== PP2C13 – Probable protein phosphatase 2C member 13, mitochondrial in Oryza sativa ==

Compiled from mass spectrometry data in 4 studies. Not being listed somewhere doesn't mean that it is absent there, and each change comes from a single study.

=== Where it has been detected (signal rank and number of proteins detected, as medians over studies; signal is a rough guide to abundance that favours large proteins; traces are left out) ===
  leaf  no. 2400 of 7500 (3 studies, 1500 to 4900)
  anther  no. 1200 of 1700 (1 study)
  seed  no. 3800 of 6000 (1 study)

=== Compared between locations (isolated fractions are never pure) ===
  seed vs leaf [Oryza sativa]: 2.5× lower (n=3)